# 2-Hydroxycaproic acid

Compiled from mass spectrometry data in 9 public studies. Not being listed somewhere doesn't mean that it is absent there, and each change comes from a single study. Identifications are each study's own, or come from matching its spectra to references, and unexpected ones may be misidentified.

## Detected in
- blood serum (Homo sapiens)  3 studies
- heart (Mus musculus)  2 studies
- frontal cortex (Mus musculus)  2 studies
- extensor digitorum longus muscle (Mus musculus)  1 study
- soleus muscle (Mus musculus)  1 study
- blood serum (Mus musculus)  1 study
- astrocytes (Mus musculus)  1 study